Title: diphosphomevalonate decarboxylase (XP_423130.5) in Gallus gallus

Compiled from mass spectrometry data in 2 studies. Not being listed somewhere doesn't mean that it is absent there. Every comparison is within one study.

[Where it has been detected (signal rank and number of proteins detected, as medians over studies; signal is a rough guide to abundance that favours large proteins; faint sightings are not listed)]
- DF-1 cells	rank 580 of 2800 (1 study)
- DF-1 cells (Gallus gallus with Infectious bursal disease virus)	rank 760 of 2900 (1 study)
- upper beak epithelium	rank 770 of 1500 (1 study)